== MYL6B (Myosin light chain 6B), Sus scrofa [A0A4X1W943] ==

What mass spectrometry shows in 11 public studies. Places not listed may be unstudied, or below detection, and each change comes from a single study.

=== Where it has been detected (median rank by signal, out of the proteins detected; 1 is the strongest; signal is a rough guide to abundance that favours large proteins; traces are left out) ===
• longissimus dorsi muscle	rank 49 of 5100 (1 study)
• heart	rank 49 of 2400 (1 study)
• fermented sausage (Sus scrofa with Lactococcus lactis)	rank 59 of 1900 (1 study)
• skeletal muscle	rank 44 of 780 (1 study)
• skeletal muscle	rank 76 of 1900 (2 studies, 76 to 77)
• vocal fold	rank 190 of 1600 (1 study)
• oocytes	rank 880 of 1700 (1 study)
• sperm	rank 1000 of 1800 (1 study)
• caudate nucleus	rank 1800 of 5100 (1 study)
• cerebral cortex	rank 2900 of 4600 (1 study)
• pancreatic ductal organoids	rank 5100 of 8300 (1 study)